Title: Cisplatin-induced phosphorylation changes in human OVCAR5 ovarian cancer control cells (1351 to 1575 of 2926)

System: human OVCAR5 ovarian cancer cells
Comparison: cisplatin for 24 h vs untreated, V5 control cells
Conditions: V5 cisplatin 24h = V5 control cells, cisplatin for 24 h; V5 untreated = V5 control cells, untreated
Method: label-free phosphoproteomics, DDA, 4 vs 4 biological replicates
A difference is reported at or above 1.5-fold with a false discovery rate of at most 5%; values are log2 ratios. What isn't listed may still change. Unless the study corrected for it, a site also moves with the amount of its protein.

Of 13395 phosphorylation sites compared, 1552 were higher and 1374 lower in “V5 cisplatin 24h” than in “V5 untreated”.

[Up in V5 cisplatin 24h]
KRT8 S27 [P05787]: +1.5; NUSAP1 T349 [Q9BXS6]: +1.5; TRIM16 S60 [O95361]: +1.5; PRKD3 S41 [O94806]: +1.5; BAG3 S289 [O95817]: +1.5; MACC1 S115 [Q6ZN28]: +1.5; MACC1 S116 [Q6ZN28]: +1.5; MPRIP S224 [Q6WCQ1]: +1.5; PPFIBP1 S40 [Q86W92]: +1.5; YEATS2 T478 [Q9ULM3]: +1.5; PTPN12 S603 and/or S606 [Q05209]: +1.5; LAS1L T236 [Q9Y4W2]: +1.4; IRS1 S636 [P35568]: +1.4; EML4 T899 [Q9HC35]: +1.4; INCENP S306 [Q9NQS7]: +1.4; UBR4 S2892 [Q5T4S7]: +1.4; KDM2B T493 [Q8NHM5]: +1.4; LIG1 S91 [P18858]: +1.4; CDK13 S315 and/or S317 [Q14004]: +1.4; TRPS1 S1085 [Q9UHF7]: +1.4; CAMSAP2 T1279 [Q08AD1]: +1.4; NKTR S401 and/or S403 [P30414]: +1.4.
CLN3 S12 [Q13286]: +1.4; PI4K2A S51 [Q9BTU6]: +1.4; PHF3 S1614 [Q92576]: +1.4; BRD7 S279 [Q9NPI1]: +1.4; S100A3 S100 [P33764]: +1.4; TJP1 S329 [Q07157]: +1.4; PSD4 S134 [Q8NDX1]: +1.4; TP53BP1 S1320 [Q12888]: +1.4; RBM15B S265 [Q8NDT2]: +1.4; ARFGEF1 S397 [Q9Y6D6]: +1.4; TJP2 S398 [Q9UDY2]: +1.4; PKP3 S313 [Q9Y446]: +1.4; DIDO1 S809 [Q9BTC0]: +1.4; GYS1 S731 [P13807]: +1.4; CBLB S480 [Q13191]: +1.4; RBBP6 S1699 [Q7Z6E9]: +1.4; TSC22D4 S165 [Q9Y3Q8]: +1.4; TOP2B S1400 [Q02880]: +1.4; DNAJC1 S479 [Q96KC8]: +1.4; MORC2 S743 [Q9Y6X9]: +1.4; NCOR1 S2436 and/or S2438 [O75376]: +1.4; KTN1 S79 [Q86UP2]: +1.4.
ZC3HC1 S62 [Q86WB0]: +1.4; ARHGAP35 S1134 [Q9NRY4]: +1.4; BRWD1 S1788 [Q9NSI6]: +1.4; BRWD1 S1793 [Q9NSI6]: +1.4; DNAJC1 S480 [Q96KC8]: +1.4; PKP4 S512 [Q99569]: +1.4; CDK13 S436 [Q14004]: +1.4; EPB41 S188 [P11171]: +1.4; NAB2 S171 [Q15742]: +1.4; FIP1L1 T494 [Q6UN15]: +1.4; GLCCI1 T350 [Q86VQ1]: +1.4; ANKS1A S626 [Q92625]: +1.4; GATAD2B S334 and/or S338 [Q8WXI9]: +1.4; ZC3HAV1 T273 [Q7Z2W4]: +1.4; EPS15L1 S241 [Q9UBC2]: +1.4; DNM1 S778 [Q05193]: +1.4; KMT2D S1834 [O14686]: +1.4; STK10 S454 [O94804]: +1.4; PHLDB1 S578 [Q86UU1]: +1.4; EML4 S94 [Q9HC35]: +1.4; EIF5B S113 [O60841]: +1.4; SRRM2 S295 and/or S297 [Q9UQ35]: +1.4.
PFAS S569 [O15067]: +1.4; NUMA1 S1800 [Q14980]: +1.4; CDV3 S106 [Q9UKY7]: +1.4; SETD2 S744 [Q9BYW2]: +1.4; TMEM63B S111 [Q5T3F8]: +1.4; SPTBN1 S2161 [Q01082]: +1.4; SPTBN1 S2160 [Q01082]: +1.4; FOXK1 S416 [P85037]: +1.4; ZNF592 S331 [Q92610]: +1.4; MYO18A S1974 [Q92614]: +1.4; PSMD2 S361 [Q13200]: +1.4; HSPA4 S828 [P34932]: +1.4; CHD1 S1683 [O14646]: +1.4; LARP7 S299 [Q4G0J3]: +1.4; WDHD1 S868 [O75717]: +1.4; SRRM2 T252 [Q9UQ35]: +1.4; ACIN1 S490 [Q9UKV3]: +1.4; LARP6 S451 [Q9BRS8]: +1.4; MKI67 S357 [P46013]: +1.4; SASH1 S701 [O94885]: +1.4; GTSE1 S599 [Q9NYZ3]: +1.4; CTNNA1 T654 [P35221]: +1.4.
MYRF S717 [Q9Y2G1]: +1.4; KMT2A S3511 [Q03164]: +1.4; SRSF7 S194 [Q16629]: +1.4; LRRC41 S357 [Q15345]: +1.4; TNS3 Y354 [Q68CZ2]: +1.4; MDC1 S1399 [Q14676]: +1.4; NAV2 S1484 [Q8IVL1]: +1.4; CEP97 S763 [Q8IW35]: +1.4; SP100 S231 [P23497]: +1.4; ITGB4 S1515 [P16144]: +1.4; FZD3 S583 and/or S584 [Q9NPG1]: +1.4; MDC1 T331 [Q14676]: +1.4; ILF3 S477 [Q12906]: +1.4; IWS1 S287 [Q96ST2]: +1.4; CEP170 S1529 [Q5SW79]: +1.3; CLK3 S76 and/or S78 [P49761]: +1.3; UBE3A S218 [Q05086]: +1.3; SPAG9 S730 [O60271]: +1.3; MON1B S59 [Q7L1V2]: +1.3; MEPCE S152 [Q7L2J0]: +1.3; PRKAR1A S77 [P10644]: +1.3; NDRG2 T348 [Q9UN36]: +1.3.
EML4 S146 [Q9HC35]: +1.3; MYO18A S2002 [Q92614]: +1.3; GMIP S919 [Q9P107]: +1.3.

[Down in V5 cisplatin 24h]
RECQL4 S323 [O94761]: -1.2; STK10 S13 [O94804]: -1.2; SDE2 S266 [Q6IQ49]: -1.2; LMNA S652 [P02545]: -1.2; RPRD2 S665 [Q5VT52]: -1.2; MCM4 S131 [P33991]: -1.2; TP53BP1 S809 [Q12888]: -1.2; CIRBP S159 [Q14011]: -1.2; MGA S534 [Q8IWI9]: -1.2; AHNAK S1010 [Q09666]: -1.2; YBX1 S2 and/or S3 [P67809]: -1.2; RPS17 S113 [P08708]: -1.2.
ADGRE5 S831 [P48960]: -1.2; CARMIL1 S1131 [Q5VZK9]: -1.2; UCKL1 S539 [Q9NWZ5]: -1.2; CCDC86 S58 [Q9H6F5]: -1.2; ACAP2 S521 [Q15057]: -1.2; ASAP1 S1027 [Q9ULH1]: -1.2; ACOX1 S26 [Q15067]: -1.2; MEX3D S176 [Q86XN8]: -1.1; PAK2 S141 [Q13177]: -1.1; DYNC1LI1 S414 [Q9Y6G9]: -1.1; TRIP12 S942 [Q14669]: -1.1; DSG2 S782 [Q14126]: -1.1.
ZNRF2 S145 and/or S151 [Q8NHG8]: -1.1; JPT1 S131 [Q9UK76]: -1.1; SLC35B2 S427 [Q8TB61]: -1.1; ACACA S80 [Q13085]: -1.1; STRIP2 S318 [Q9ULQ0]: -1.1; FSAF1 S86 [Q8NDD1]: -1.1; SLC7A6OS S308 [Q96CW6]: -1.1; KLC2 S610 [Q9H0B6]: -1.1; CARD9 S2 [Q9H257]: -1.1; CBARP S299 [Q8N350]: -1.1; SUGP1 S485 [Q8IWZ8]: -1.1; ASAP2 S701 [O43150]: -1.1.
VIM S430 [P08670]: -1.1; SLC4A1AP S28 [Q9BWU0]: -1.1; ASNSD1 S396 [Q9NWL6]: -1.1; RRP15 S11 [Q9Y3B9]: -1.1; OSBPL10 S209 [Q9BXB5]: -1.1; DKC1 S513 [O60832]: -1.1; APC S2772 [P25054]: -1.1; XPNPEP1 T168 and/or S177 [Q9NQW7]: -1.1; SURF6 S138 [O75683]: -1.1; RPS6KB2 S423 [Q9UBS0]: -1.1; STK17A S13 [Q9UEE5]: -1.1; SPEN S2120 [Q96T58]: -1.1.
FBXW5 S284 [Q969U6]: -1.1; VANGL1 S45 [Q8TAA9]: -1.1; EHBP1 S710 [Q8NDI1]: -1.1; NIPBL S318 [Q6KC79]: -1.1; LSR S332 [Q86X29]: -1.1; MACF1 S7105 [H3BQK9]: -1.1; CHAMP1 S416 [Q96JM3]: -1.1; SEC23IP S926 [Q9Y6Y8]: -1.1; DHX32 S562 [Q7L7V1]: -1.1; SRSF10 S106 [O75494]: -1.1; SPAG9 S251 [O60271]: -1.1; FLNB S2478 [O75369]: -1.1.
MDC1 S1570 [Q14676]: -1.1; MAP4 T521 [P27816]: -1.1; DDX21 S13 [Q9NR30]: -1.1; CLSPN S225 [Q9HAW4]: -1.1; VAPA S153 [Q9P0L0]: -1.1; ANKRD17 S1709 [O75179]: -1.1; PPP1R10 S313 [Q96QC0]: -1.1; PAICS S27 [P22234]: -1.1; PTDSS1 S442 [P48651]: -1.1; PSMA5 S16 [P28066]: -1.1; SYNRG S919 [Q9UMZ2]: -1.1; TNKS1BP1 S1554 [Q9C0C2]: -1.1.
MPZL1 S219 [O95297]: -1.1; CEP85 S17 [Q6P2H3]: -1.1; PUM2 S587 [Q8TB72]: -1.1; RAF1/ARAF S621 [P04049]: -1.1; PGM2 S165 [Q96G03]: -1.1; DUSP6/DUSP9 S331 [Q16828]: -1.1; MFF S157 [Q9GZY8]: -1.1; MRTFA S156 [Q969V6]: -1.1; RBM14 T206 [Q96PK6]: -1.1; NF1 S876 [P21359]: -1.1; APC S780 [P25054]: -1.1; TMPO S354 [P42166]: -1.1.
HSPA8 S362 [P11142]: -1.1; RAB3IP S266 [Q96QF0]: -1.1; HID1 S653 [Q8IV36]: -1.1; RBMX S352 [P38159]: -1.1; ATXN2L S594 [Q8WWM7]: -1.1; HAUS6 S530 [Q7Z4H7]: -1.1; GSTCD S232 [Q8NEC7]: -1.1; NUP35 T308 [Q8NFH5]: -1.1; ESF1 S198 [Q9H501]: -1.1; CXADR S346 [P78310]: -1.1; FGD6 S1299 [Q6ZV73]: -1.1; CAST S133 [P20810]: -1.1.
MDC1 S168 [Q14676]: -1.1; SARG S519 [Q9BW04]: -1.1; GFPT1 S261 [Q06210]: -1.1; MAP4 T571 [P27816]: -1.1; DMXL2 S1857 [Q8TDJ6]: -1.1; CAMKK1 S458 [Q8N5S9]: -1.1; RAB11FIP1 S339 [Q6WKZ4]: -1.1; PDPK1 S241 [O15530]: -1.1; CHMP2B S199 [Q9UQN3]: -1.1; MTCL1 S1561 [Q9Y4B5]: -1.1; EPB41L2 S87 [O43491]: -1.1; DCAF1 S1000 [Q9Y4B6]: -1.1.
TJP2 S266 [Q9UDY2]: -1.1; TPI1 S21 [P60174]: -1.1; RCOR1 S460 [Q9UKL0]: -1.1; EEF1D S60 [P29692]: -1.1.